**Y48A6B.9 (Enoyl-[acyl-carrier-protein] reductase, mitochondrial) in Caenorhabditis elegans**

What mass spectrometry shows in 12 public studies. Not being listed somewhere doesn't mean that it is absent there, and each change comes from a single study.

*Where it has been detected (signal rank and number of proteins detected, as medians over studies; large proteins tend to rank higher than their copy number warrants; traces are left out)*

whole organism: #2400 of 5200 (2 studies, 1800 to 3000)
L4 larva: #2700 of 6000 (1 study)
whole body: #2700 of 5300 (3 studies, 2200 to 3000)
whole animal: #2800 of 4700 (2 studies, 2700 to 3000)
young adult: #3200 of 5200 (2 studies, 2900 to 3400)

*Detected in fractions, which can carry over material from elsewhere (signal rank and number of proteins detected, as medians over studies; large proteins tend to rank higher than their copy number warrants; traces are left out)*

L4 larva, mitochondria: #1300 of 5900 (1 study)

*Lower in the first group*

insoluble protein aggregates from Caenorhabditis elegans | day 6 vs day 0, wild type | quantified only in wt D0 (n=3)
soluble fraction of lysate from non-synchronized hsp-17 deletion Caenorhabditis elegans heated at 37 °C | added Hsp17 vs no added chaperone | 1.6x (n=4)
soluble fraction of lysate from non-synchronized hsp-17 deletion Caenorhabditis elegans heated at 37 °C | added Sip1 vs no added chaperone | 1.6x (n=4)

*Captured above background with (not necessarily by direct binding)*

GFP-Trap pull-downs from mitochondrial fractions of Caenorhabditis elegans day 1 adults | mitoUFD pull-down vs mitoGFP control pull-down | quantified only in mitoUFD bait (n=4)

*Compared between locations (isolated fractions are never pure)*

Caenorhabditis elegans | gonad vs intestine, tissue pooled from five worms | quantified only in intestine, 5 worms (n=4)